TGGT1_315150 putative eukaryotic initiation factor-4E in Toxoplasma gondii

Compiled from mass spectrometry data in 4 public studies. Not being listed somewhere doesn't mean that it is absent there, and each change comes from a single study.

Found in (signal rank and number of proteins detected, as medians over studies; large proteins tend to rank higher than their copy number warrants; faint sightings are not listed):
tachyzoites: no. 1300 of 4400 (3 studies, 940 to 1700)
cultured cells: no. 1700 of 2600 (1 study)

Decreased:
Toxoplasma gondii GT1 tachyzoites purified from infected human foreskin fibroblast cultures | iron depletion (deferoxamine) vs control | 1.7-fold (n=3)